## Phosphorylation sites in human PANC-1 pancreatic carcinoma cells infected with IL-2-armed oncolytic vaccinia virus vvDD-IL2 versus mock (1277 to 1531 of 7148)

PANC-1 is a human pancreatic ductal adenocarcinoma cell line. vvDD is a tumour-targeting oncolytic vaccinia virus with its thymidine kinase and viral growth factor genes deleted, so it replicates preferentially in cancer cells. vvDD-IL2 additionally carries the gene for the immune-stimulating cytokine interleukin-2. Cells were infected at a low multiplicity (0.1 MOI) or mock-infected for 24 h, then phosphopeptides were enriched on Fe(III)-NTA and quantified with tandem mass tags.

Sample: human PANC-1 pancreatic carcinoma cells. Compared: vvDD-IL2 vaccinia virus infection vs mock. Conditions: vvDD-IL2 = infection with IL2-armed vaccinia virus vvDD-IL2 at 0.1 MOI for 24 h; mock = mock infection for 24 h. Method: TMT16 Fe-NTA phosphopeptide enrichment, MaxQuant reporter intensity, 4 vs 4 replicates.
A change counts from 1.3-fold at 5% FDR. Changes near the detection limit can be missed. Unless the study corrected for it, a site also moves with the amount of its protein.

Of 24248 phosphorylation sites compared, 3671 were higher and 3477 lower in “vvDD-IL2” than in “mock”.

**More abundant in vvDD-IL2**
RPS2 S281 (Small ribosomal subunit protein uS5) [P15880]: 2.7x, 4/4 agree; NAP1L4 S22 (Nucleosome assembly protein 1-like 4) [Q99733]: 2.7x, 4/4 agree; TSNAX S168 (Translin-associated protein X) [Q99598]: 2.6x, 4/4 agree; USP13 S104 (Ubiquitin carboxyl-terminal hydrolase 13) [Q92995]: 2.6x, 4/4 agree; HNRNPA3 S350 (Heterogeneous nuclear ribonucleoprotein A3) [P51991]: 2.6x, 4/4 agree; HNRNPH3 S328 (Heterogeneous nuclear ribonucleoprotein H3) [P31942]: 2.6x, 4/4 agree; PIK3R4 S813 (Phosphoinositide 3-kinase regulatory subunit 4) [Q99570]: 2.6x, 4/4 agree; OPG144 T177 (Virion membrane protein OPG144 precursor) [P68593] from Vaccinia virus: 2.6x, 4/4 agree; QARS1 S219 (Glutamine--tRNA ligase) [P47897]: 2.6x, 4/4 agree.
CAST S516 (Calpastatin) [P20810]: 2.6x, 4/4 agree; VACWR173 S34 (Protein A47) [P26673] from Vaccinia virus: 2.6x, 4/4 agree; SREK1 S184 (Splicing regulatory glutamine/lysine-rich protein 1) [Q8WXA9]: 2.6x, 4/4 agree; NUP35 S284 (Nucleoporin NUP35) [Q8NFH5]: 2.6x, 4/4 agree; PHC1 S862 (Polyhomeotic-like protein 1) [P78364]: 2.6x, 4/4 agree; HNRNPL S291 (Heterogeneous nuclear ribonucleoprotein L) [P14866]: 2.6x, 4/4 agree; NUFIP2 S303 (FMR1-interacting protein NUFIP2) [Q7Z417]: 2.6x, 4/4 agree; HNRNPA3 S355 (Heterogeneous nuclear ribonucleoprotein A3) [P51991]: 2.6x, 4/4 agree; WRNIP1 S133 (ATPase WRNIP1) [Q96S55]: 2.6x, 4/4 agree.
SRRM2 S594 and/or S596 and/or T598 (Serine/arginine repetitive matrix protein 2) [Q9UQ35]: 2.6x, 4/4 agree; PLEKHA7 S426 (Pleckstrin homology domain-containing family A member 7) [Q6IQ23]: 2.6x, 4/4 agree; OGA S485 (Protein O-GlcNAcase) [O60502]: 2.6x, 4/4 agree; HDGF S239 (Hepatoma-derived growth factor) [P51858]: 2.6x, 4/4 agree; NUFIP2 S381 (FMR1-interacting protein NUFIP2) [Q7Z417]: 2.6x, 4/4 agree; OPG074 T342 (Protein OPG074) [Q80HX1] from Vaccinia virus: 2.6x, 4/4 agree; ZC3H15 S371 (Zinc finger CCCH domain-containing protein 15) [Q8WU90]: 2.6x, 4/4 agree; TBC1D30 S800 (TBC1 domain family member 30) [Q9Y2I9]: 2.6x, 4/4 agree; EIF3A S1059 (Eukaryotic translation initiation factor 3 subunit A) [Q14152]: 2.6x, 4/4 agree.
FAM111A S12 (Serine protease FAM111A) [Q96PZ2]: 2.6x, 4/4 agree; SRP72 T528 (Signal recognition particle subunit SRP72) [O76094]: 2.6x, 4/4 agree; TMEM87A S499 (Transmembrane protein 87A) [Q8NBN3]: 2.6x, 4/4 agree; U2SURP S731 (U2 snRNP-associated SURP motif-containing protein) [O15042]: 2.6x, 4/4 agree; HERC2 S3522 (E3 ubiquitin-protein ligase HERC2) [O95714]: 2.6x, 4/4 agree; YLPM1 S1078 (YLP motif-containing protein 1) [P49750]: 2.6x, 4/4 agree; RIF1 S1625 (Telomere-associated protein RIF1) [Q5UIP0]: 2.6x, 4/4 agree; SLMAP S452 (Sarcolemmal membrane-associated protein) [Q14BN4]: 2.6x, 4/4 agree; USP24 S84 (Ubiquitin carboxyl-terminal hydrolase 24) [Q9UPU5]: 2.6x, 4/4 agree.
PRRC2A S1411 (Protein PRRC2A) [P48634]: 2.6x, 4/4 agree; VPS26A S318 (Vacuolar protein sorting-associated protein 26A) [O75436]: 2.6x, 4/4 agree; CSNK2A1 S287 (Casein kinase II subunit alpha) [P68400]: 2.6x, 4/4 agree; METTL16 S419 (RNA N(6)-adenosine-methyltransferase METTL16) [Q86W50]: 2.6x, 4/4 agree; RBM14 S663 (RNA-binding protein 14) [Q96PK6]: 2.6x, 4/4 agree; OPG129 S13 (Major core protein OPG129) [P06440] from Vaccinia virus: 2.6x, 4/4 agree; HMGN1 S7 (Non-histone chromosomal protein HMG-14) [P05114]: 2.6x, 4/4 agree; UCHL5 T2 (Ubiquitin carboxyl-terminal hydrolase isozyme L5) [Q9Y5K5]: 2.6x, 4/4 agree; OPG131 S49 (DNA-directed RNA polymerase 19 kDa subunit) [P68611] from Vaccinia virus: 2.6x, 4/4 agree.
MATR3 S206 (Matrin-3) [P43243]: 2.6x, 4/4 agree; OPG057 S6 (Envelope phospholipase OPG057) [P04021] from Vaccinia virus: 2.6x, 4/4 agree; ABCF1 S595 (ATP-binding cassette sub-family F member 1) [Q8NE71]: 2.6x, 4/4 agree; RPS3A S237 (Small ribosomal subunit protein eS1) [P61247]: 2.6x, 4/4 agree; OPG071 S815 (DNA polymerase) [P06856] from Vaccinia virus: 2.6x, 4/4 agree; MTDH S258 (Protein LYRIC) [Q86UE4]: 2.5x, 4/4 agree; ASPH S24 (Aspartyl/asparaginyl beta-hydroxylase) [Q12797]: 2.5x, 4/4 agree; THOC5 T328 (THO complex subunit 5) [Q13769]: 2.5x, 4/4 agree; SERBP1 S208 (SERPINE1 mRNA-binding protein 1) [Q8NC51]: 2.5x, 4/4 agree.
EMB S324 (Embigin) [Q6PCB8]: 2.5x, 4/4 agree; RPS6KA4 S737 (Ribosomal protein S6 kinase) [O75676]: 2.5x, 4/4 agree; HNRNPA0 S270 (Heterogeneous nuclear ribonucleoprotein A0) [Q13151]: 2.5x, 4/4 agree; TCP1 S551 (T-complex protein 1 subunit alpha) [P17987]: 2.5x, 4/4 agree; ATXN2 S882 (Ataxin-2) [Q99700]: 2.5x, 4/4 agree; TOP2B S1454 (DNA topoisomerase 2-beta) [Q02880]: 2.5x, 4/4 agree; OPG123 S547 (Nucleoside triphosphatase I) [P05807] from Vaccinia virus: 2.5x, 4/4 agree; PXN S103 (Paxillin) [P49023]: 2.5x, 4/4 agree; PGRMC1 S190 (Membrane-associated progesterone receptor component 1) [O00264]: 2.5x, 4/4 agree.
HSPB1 S15 (Heat shock protein beta-1) [P04792]: 2.5x, 4/4 agree; OPG074 S417 (Protein OPG074) [Q80HX1] from Vaccinia virus: 2.5x, 4/4 agree; EIF4G3 S1165 (Eukaryotic translation initiation factor 4 gamma 3) [O43432]: 2.5x, 4/4 agree; OPG129 S160 (Major core protein OPG129) [P06440] from Vaccinia virus: 2.5x, 4/4 agree; MTDH S295 (Protein LYRIC) [Q86UE4]: 2.5x, 4/4 agree; PARD6B T371 (Partitioning defective 6 homolog beta) [Q9BYG5]: 2.5x, 4/4 agree; VEZT S668 (Vezatin) [Q9HBM0]: 2.5x, 4/4 agree; CAST S87 (Calpastatin) [P20810]: 2.5x, 4/4 agree; ZMPSTE24 S310 (CAAX prenyl protease 1 homolog) [O75844]: 2.5x, 4/4 agree.
RPS3A S236 (Small ribosomal subunit protein eS1) [P61247]: 2.5x, 4/4 agree; NCL S423 (Nucleolin) [P19338]: 2.5x, 4/4 agree; OPG136 S155 (Major core protein OPG136 precursor) [P16715] from Vaccinia virus: 2.5x, 4/4 agree; BDP1 S103 (Transcription factor TFIIIB component B'' homolog) [A6H8Y1]: 2.5x, 4/4 agree; EIF4B S350 (Eukaryotic translation initiation factor 4B) [P23588]: 2.5x, 4/4 agree; NES S743 (Nestin) [P48681]: 2.5x, 4/4 agree; MBD1 T505 (Methyl-CpG-binding domain protein 1) [Q9UIS9]: 2.5x, 4/4 agree; LIG3 S887 (DNA ligase 3) [P49916]: 2.5x, 4/4 agree; OPG051 S43 (Protein OPG051) [P24359] from Vaccinia virus: 2.5x, 4/4 agree.
TNKS1BP1 S962 (182 kDa tankyrase-1-binding protein) [Q9C0C2]: 2.5x, 4/4 agree; AHNAK2 S2207 (Protein AHNAK2) [Q8IVF2]: 2.5x, 4/4 agree; EIF4B S183 (Eukaryotic translation initiation factor 4B) [P23588]: 2.5x, 4/4 agree; ANKHD1 S198 (Ankyrin repeat and KH domain-containing protein 1) [Q8IWZ3]: 2.5x, 4/4 agree; VCP S13 (Transitional endoplasmic reticulum ATPase) [P55072]: 2.5x, 4/4 agree; BIRC6 S3951 (Dual E2 ubiquitin-conjugating enzyme/E3 ubiquitin-protein ligase BIRC6) [Q9NR09]: 2.5x, 4/4 agree; RPS2 T278 (Small ribosomal subunit protein uS5) [P15880]: 2.5x, 4/4 agree; CPSF6 S511 (Cleavage and polyadenylation specificity factor subunit 6) [Q16630]: 2.5x, 4/4 agree; STARD9 S946 and/or S951 (StAR-related lipid transfer protein 9) [Q9P2P6]: 2.5x, 4/4 agree.
OPG136 S153 (Major core protein OPG136 precursor) [P16715] from Vaccinia virus: 2.5x, 4/4 agree; OPG046 T23 (Deoxyuridine 5'-triphosphate nucleotidohydrolase) [P17374] from Vaccinia virus: 2.5x, 4/4 agree; RNF213 S82 (E3 ubiquitin-protein ligase RNF213) [Q63HN8]: 2.5x, 4/4 agree; EDC4 S583 (Enhancer of mRNA-decapping protein 4) [Q6P2E9]: 2.5x, 4/4 agree; SERBP1 S199 (SERPINE1 mRNA-binding protein 1) [Q8NC51]: 2.5x, 4/4 agree; HNRNPA2B1 S231 (Heterogeneous nuclear ribonucleoproteins A2/B1) [P22626]: 2.5x, 4/4 agree; UBR4 S3786 (E3 ubiquitin-protein ligase UBR4) [Q5T4S7]: 2.5x, 4/4 agree; ARHGEF11 S1300 (Rho guanine nucleotide exchange factor 11) [O15085]: 2.5x, 4/4 agree; ARHGAP29 S1227 (Rho GTPase-activating protein 29) [Q52LW3]: 2.5x, 4/4 agree.
RBMX S323 (RNA-binding motif protein, X chromosome) [P38159]: 2.5x, 4/4 agree; IFI35 S2 (Interferon-induced 35 kDa protein) [P80217]: 2.5x, 4/4 agree; CUX1 S1226 (Homeobox protein cut-like 1) [P39880-3]: 2.5x, 4/4 agree; RRBP1 S1341 (Ribosome-binding protein 1) [Q9P2E9]: 2.5x, 4/4 agree; MTDH S306 (Protein LYRIC) [Q86UE4]: 2.5x, 4/4 agree; TMEM131 S1484 (Transmembrane protein 131) [Q92545]: 2.5x, 4/4 agree; MTDH T462 (Protein LYRIC) [Q86UE4]: 2.5x, 4/4 agree; OPG135 S99 (Virion membrane protein OPG135) [Q85320] from Vaccinia virus: 2.5x, 4/4 agree; SYNE2 S4139 (Nesprin-2) [Q8WXH0]: 2.5x, 4/4 agree.
MATR3 S157 (Matrin-3) [P43243]: 2.5x, 4/4 agree; SPTBN1 S1559 (Spectrin beta chain, non-erythrocytic 1) [Q01082]: 2.5x, 4/4 agree; OPG046 S21 (Deoxyuridine 5'-triphosphate nucleotidohydrolase) [P17374] from Vaccinia virus: 2.5x, 4/4 agree; OPG070 S209 (Protein OPG070) [P23372] from Vaccinia virus: 2.4x, 4/4 agree; YTHDF3 S2 (YTH domain-containing family protein 3) [Q7Z739]: 2.4x, 4/4 agree; SRPK1 S473 (SRSF protein kinase 1) [Q96SB4]: 2.4x, 4/4 agree; LARP4 S10 (La-related protein 4) [Q71RC2]: 2.4x, 4/4 agree; RBM17 S293 (Splicing factor 45) [Q96I25]: 2.4x, 4/4 agree; OPG125 S8 (Scaffold protein OPG125) [P68440] from Vaccinia virus: 2.4x, 4/4 agree.
ATF1 S72 (Cyclic AMP-dependent transcription factor ATF-1) [P18846]: 2.4x, 4/4 agree; HSPB1 S83 (Heat shock protein beta-1) [P04792]: 2.4x, 4/4 agree; SRRM1 S290 (Serine/arginine repetitive matrix protein 1) [Q8IYB3]: 2.4x, 4/4 agree; DMXL1 S924 (DmX-like protein 1) [Q9Y485]: 2.4x, 4/4 agree; DHX9 T138 (ATP-dependent RNA helicase A) [Q08211]: 2.4x, 4/4 agree; LIMA1 S216 (LIM domain and actin-binding protein 1) [Q9UHB6]: 2.4x, 4/4 agree; HNRNPA1 S360 (Heterogeneous nuclear ribonucleoprotein A1) [P09651]: 2.4x, 4/4 agree; ACTN4 T222 (Alpha-actinin-4) [O43707]: 2.4x, 4/4 agree; TOP2B S4 (DNA topoisomerase 2-beta) [Q02880]: 2.4x, 4/4 agree.
ATF7 S358 and/or S359 (Cyclic AMP-dependent transcription factor ATF-7) [P17544]: 2.4x, 4/4 agree; KMT2A S3644 (Histone-lysine N-methyltransferase 2A) [Q03164]: 2.4x, 4/4 agree.

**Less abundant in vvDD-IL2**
RRP15 T104 (RRP15-like protein) [Q9Y3B9]: 1.9x, 4/4 agree; MKI67 T2268 (Proliferation marker protein Ki-67) [P46013]: 1.9x, 4/4 agree; RPL15 T197 (Large ribosomal subunit protein eL15) [P61313]: 1.9x, 4/4 agree; NCL T106 (Nucleolin) [P19338]: 1.9x, 4/4 agree; NKAP S178 (NF-kappa-B-activating protein) [Q8N5F7]: 1.9x, 4/4 agree; CCDC93 S305 (Coiled-coil domain-containing protein 93) [Q567U6]: 1.9x, 4/4 agree; SLC4A7 T89 (Sodium bicarbonate cotransporter 3) [Q9Y6M7]: 1.9x, 4/4 agree; POM121C S478 (Nuclear envelope pore membrane protein POM 121C) [A8CG34]: 1.9x, 4/4 agree; SCRIB T749 (Protein scribble homolog) [A0A0G2JPP5]: 1.9x, 4/4 agree; MTOR S2454 (Serine/threonine-protein kinase mTOR) [P42345]: 1.9x, 4/4 agree; SLU7 S515 (Pre-mRNA-splicing factor SLU7) [O95391]: 1.9x, 4/4 agree.
UVRAG S550 (UV radiation resistance-associated gene protein) [Q9P2Y5]: 1.9x, 4/4 agree; FTSJ3 S676 (pre-rRNA 2'-O-ribose RNA methyltransferase FTSJ3) [Q8IY81]: 1.9x, 4/4 agree; MTCL1 T1675 (Microtubule cross-linking factor 1) [Q9Y4B5]: 1.9x, 4/4 agree; NIPBL T724 (Nipped-B-like protein) [Q6KC79]: 1.9x, 4/4 agree; NCAPD3 S1348 and/or S1357 (Condensin-2 complex subunit D3) [P42695]: 1.9x, 4/4 agree; STMN1 S63 (Stathmin) [P16949]: 1.9x, 4/4 agree; CASK S55 (Peripheral plasma membrane protein CASK) [O14936]: 1.9x, 4/4 agree; AXIN1 S217 (Axin-1) [O15169]: 1.9x, 4/4 agree; ZNF597 T109 (Zinc finger protein 597) [Q96LX8]: 1.9x, 4/4 agree; ZNF106 S861 (Zinc finger protein 106) [Q9H2Y7]: 1.9x, 4/4 agree; UBASH3B T23 (Ubiquitin-associated and SH3 domain-containing protein B) [Q8TF42]: 1.9x, 4/4 agree.
NOLC1 S397 (Nucleolar and coiled-body phosphoprotein 1) [Q14978]: 1.9x, 4/4 agree; TRIM25 S100 (E3 ubiquitin/ISG15 ligase TRIM25) [Q14258]: 1.9x, 4/4 agree; TERF1 T371 (Telomeric repeat-binding factor 1) [P54274]: 1.9x, 4/4 agree; CLIP2 S294 (CAP-Gly domain-containing linker protein 2) [Q9UDT6]: 1.9x, 4/4 agree; AHNAK2 S4472 (Protein AHNAK2) [Q8IVF2]: 1.9x, 4/4 agree; SLK Y195 (STE20-like serine/threonine-protein kinase) [Q9H2G2]: 1.9x, 4/4 agree; USP34 T3350 (Ubiquitin carboxyl-terminal hydrolase 34) [Q70CQ2]: 1.9x, 4/4 agree; CIC S1803 (Protein capicua homolog) [Q96RK0]: 1.9x, 4/4 agree; NCOA4 S334 (Nuclear receptor coactivator 4) [Q13772]: 1.9x, 4/4 agree; MAP4 T571 (Microtubule-associated protein) [P27816]: 1.9x, 4/4 agree; ARAP3 S1444 (Arf-GAP with Rho-GAP domain, ANK repeat and PH domain-containing protein 3) [Q8WWN8]: 1.9x, 4/4 agree.
TAPT1 T475 (Transmembrane anterior posterior transformation protein 1 homolog) [Q6NXT6]: 1.9x, 4/4 agree; CIT S1343 (Citron Rho-interacting kinase) [O14578]: 1.9x, 4/4 agree; PCDHGC3 S733 (Protocadherin gamma-C3) [Q9UN70]: 1.9x, 4/4 agree; GTSE1 S499 (G2 and S phase-expressed protein 1) [Q9NYZ3]: 1.9x, 4/4 agree; PUM2 S587 (Pumilio homolog 2) [Q8TB72]: 1.9x, 4/4 agree; NDC80 S5 (Kinetochore protein NDC80 homolog) [O14777]: 1.9x, 4/4 agree; RPL30 S10 (Large ribosomal subunit protein eL30) [P62888]: 1.9x, 4/4 agree; DYNC1LI2 S407 (Cytoplasmic dynein 1 light intermediate chain 2) [O43237]: 1.9x, 4/4 agree; DCLK2 T61 (Serine/threonine-protein kinase DCLK2) [Q8N568]: 1.9x, 4/4 agree; CDKN1A S130 (Cyclin-dependent kinase inhibitor 1) [P38936]: 1.9x, 4/4 agree; RAI1 S1338 (Retinoic acid-induced protein 1) [Q7Z5J4]: 1.9x, 4/4 agree.
DNMBP S1430 (Dynamin-binding protein) [Q6XZF7]: 1.9x, 4/4 agree; DTL S478 (Denticleless protein homolog) [Q9NZJ0]: 1.9x, 4/4 agree; ANLN S72 (Anillin) [Q9NQW6]: 1.9x, 4/4 agree; DENND5B S1076 (DENN domain-containing protein 5B) [Q6ZUT9]: 1.9x, 4/4 agree; DLGAP5 S618 (Disks large-associated protein 5) [Q15398]: 1.9x, 4/4 agree; AHNAK2 S2336 (Protein AHNAK2) [Q8IVF2]: 1.8x, 4/4 agree; PPP6R3 S651 (Serine/threonine-protein phosphatase 6 regulatory subunit 3) [Q5H9R7]: 1.8x, 4/4 agree; BAZ1B S330 (Tyrosine-protein kinase BAZ1B) [Q9UIG0]: 1.8x, 4/4 agree; EML4 S176 (Echinoderm microtubule-associated protein-like 4) [Q9HC35]: 1.8x, 4/4 agree; ANK1 S834 (Ankyrin-1) [P16157]: 1.8x, 4/4 agree; TCOF1 T1270 (Treacle protein) [Q13428]: 1.8x, 4/4 agree.
RPP38 S235 (Ribonuclease P protein subunit p38) [P78345]: 1.8x, 4/4 agree; PBK S59 (Lymphokine-activated killer T-cell-originated protein kinase) [Q96KB5]: 1.8x, 4/4 agree; AHNAK S3326 (Neuroblast differentiation-associated protein AHNAK) [Q09666]: 1.8x, 4/4 agree; TUFT1 S378 (Tuftelin) [Q9NNX1]: 1.8x, 4/4 agree; TLE3 T319 (Transducin-like enhancer protein 3) [Q04726]: 1.8x, 4/4 agree; SLC6A6 S21 (Transporter) [P31641]: 1.8x, 4/4 agree; BOK S8 (Bcl-2-related ovarian killer protein) [Q9UMX3]: 1.8x, 4/4 agree; CLIP1 S204 (CAP-Gly domain-containing linker protein 1) [P30622]: 1.8x, 4/4 agree; NUMA1 S2047 (Nuclear mitotic apparatus protein 1) [Q14980]: 1.8x, 4/4 agree; DTL T429 (Denticleless protein homolog) [Q9NZJ0]: 1.8x, 4/4 agree; ARFGEF2 S614 (Brefeldin A-inhibited guanine nucleotide-exchange protein 2) [Q9Y6D5]: 1.8x, 4/4 agree.
AKAP13 S1929 (A-kinase anchor protein 13) [Q12802]: 1.8x, 4/4 agree; PRR11 T311 (Proline-rich protein 11) [Q96HE9]: 1.8x, 4/4 agree; FLNA S2284 (Filamin-A) [P21333]: 1.8x, 4/4 agree; SUV39H1 S391 (Histone-lysine N-methyltransferase SUV39H1) [O43463]: 1.8x, 4/4 agree; TPX2 T369 (Targeting protein for Xklp2) [Q9ULW0]: 1.8x, 4/4 agree; SLF2 S109 (SMC5-SMC6 complex localization factor protein 2) [Q8IX21]: 1.8x, 4/4 agree; JPT2 S144 (Jupiter microtubule associated homolog 2) [Q9H910]: 1.8x, 4/4 agree; BASP1 S164 (Brain acid soluble protein 1) [P80723]: 1.8x, 4/4 agree; FRMD3 S27 (FERM domain-containing protein 3) [A2A2Y4]: 1.8x, 4/4 agree; UBAP2 S473 (Ubiquitin-associated protein 2) [Q5T6F2]: 1.8x, 4/4 agree; FAM64A S16 (Protein FAM64A) [I3L419]: 1.8x, 4/4 agree.
EML4 T167 (Echinoderm microtubule-associated protein-like 4) [Q9HC35]: 1.8x, 4/4 agree; RABGAP1 T996 (Rab GTPase-activating protein 1) [Q9Y3P9]: 1.8x, 4/4 agree; NUMA1 T2055 (Nuclear mitotic apparatus protein 1) [Q14980]: 1.8x, 4/4 agree; RRN3 S44 (RNA polymerase I-specific transcription initiation factor RRN3) [Q9NYV6]: 1.8x, 4/4 agree; ZNF217 S407 (Zinc finger protein 217) [O75362]: 1.8x, 4/4 agree; GAS2L1 T334 (GAS2-like protein 1) [Q99501]: 1.8x, 4/4 agree; STMN3 S53 (Stathmin-3) [Q9NZ72]: 1.8x, 4/4 agree; TP53BP1 T1609 (TP53-binding protein 1) [Q12888]: 1.8x, 4/4 agree; MDC1 S176 (Mediator of DNA damage checkpoint protein 1) [Q14676]: 1.8x, 4/4 agree; NCAPH S81 (Condensin complex subunit 2) [Q15003]: 1.8x, 4/4 agree; PHKA2 S729 (Phosphorylase b kinase regulatory subunit alpha, liver isoform) [P46019]: 1.8x, 4/4 agree.
CKAP2 S298 (Cytoskeleton-associated protein 2) [Q8WWK9]: 1.8x, 4/4 agree; PTOV1 S53 (Prostate tumor-overexpressed gene 1 protein) [Q86YD1]: 1.8x, 4/4 agree; DDX50 S117 (ATP-dependent RNA helicase DDX50) [Q9BQ39]: 1.8x, 4/4 agree; ARCN1 S259 (Coatomer subunit delta) [P48444]: 1.8x, 4/4 agree; BCAR3 T130 (Breast cancer anti-estrogen resistance protein 3) [O75815]: 1.8x, 4/4 agree; AHNAK T1192 (Neuroblast differentiation-associated protein AHNAK) [Q09666]: 1.8x, 4/4 agree; PKN1 T774 (Serine/threonine-protein kinase N1) [Q16512]: 1.8x, 4/4 agree; KIF4A S941 (Chromosome-associated kinesin KIF4A) [O95239]: 1.8x, 4/4 agree; JCAD S1319 (Junctional cadherin 5-associated protein) [Q9P266]: 1.8x, 4/4 agree; USP32 S1416 (Ubiquitin carboxyl-terminal hydrolase 32) [Q8NFA0]: 1.8x, 4/4 agree; NCL S67 (Nucleolin) [P19338]: 1.8x, 4/4 agree.
ECT2 S442 (Protein ECT2) [Q9H8V3]: 1.8x, 4/4 agree; PPP1R12A T696 (Protein phosphatase 1 regulatory subunit 12A) [O14974]: 1.8x, 4/4 agree; ZC3H3 S465 (Zinc finger CCCH domain-containing protein 3) [Q8IXZ2]: 1.8x, 4/4 agree; EIF4B T341 (Eukaryotic translation initiation factor 4B) [P23588]: 1.8x, 4/4 agree; PDCD11 S1498 (Protein RRP5 homolog) [Q14690]: 1.8x, 4/4 agree; KIF23 S18 (Kinesin-like protein KIF23) [Q02241]: 1.8x, 4/4 agree; SUB1 S17 (Activated RNA polymerase II transcriptional coactivator p15) [P53999]: 1.8x, 4/4 agree; TANC2 S1476 (Protein TANC2) [Q9HCD6]: 1.8x, 4/4 agree; KIDINS220 S918 (Kinase D-interacting substrate of 220 kDa) [Q9ULH0]: 1.8x, 4/4 agree; NCKAP5L S810 (Nck-associated protein 5-like) [Q9HCH0]: 1.8x, 4/4 agree; MTA1 S562 (Metastasis-associated protein MTA1) [Q13330]: 1.8x, 4/4 agree.
MAP7D1 S503 (MAP7 domain-containing protein 1) [Q3KQU3]: 1.8x, 4/4 agree; RSL1D1 S396 (Ribosomal L1 domain-containing protein 1) [O76021]: 1.8x, 4/4 agree; ZRANB2 S280 (Zinc finger Ran-binding domain-containing protein 2) [O95218]: 1.8x, 4/4 agree; DST S2491 (Dystonin) [Q03001]: 1.8x, 4/4 agree; BAG4 S179 (BAG family molecular chaperone regulator 4) [O95429]: 1.8x, 4/4 agree; GNL3L S543 (Guanine nucleotide-binding protein-like 3-like protein) [Q9NVN8]: 1.8x, 4/4 agree; ARID4B S1128 (AT-rich interactive domain-containing protein 4B) [Q4LE39]: 1.8x, 4/4 agree; ZNF687 S1211 (Zinc finger protein 687) [Q8N1G0]: 1.8x, 4/4 agree; CTNND1 S252 (Catenin delta-1) [O60716]: 1.8x, 4/4 agree; PHF8 T886 (Histone lysine demethylase PHF8) [Q9UPP1]: 1.8x, 4/4 agree; DCP1B T362 (mRNA-decapping enzyme 1B) [Q8IZD4]: 1.8x, 4/4 agree.
RHBDF2 S166 (Inactive rhomboid protein 2) [Q6PJF5]: 1.8x, 4/4 agree; G3BP1 S7 (Ras GTPase-activating protein-binding protein 1) [Q13283]: 1.8x, 4/4 agree; TNRC18 S995 and/or S999 (Trinucleotide repeat-containing gene 18 protein) [O15417]: 1.8x, 4/4 agree; WBP11 T328 (WW domain-binding protein 11) [Q9Y2W2]: 1.8x, 4/4 agree; CDC42EP1 S353 (Cdc42 effector protein 1) [Q00587]: 1.8x, 4/4 agree; AHNAK2 S447 (Protein AHNAK2) [Q8IVF2]: 1.8x, 4/4 agree.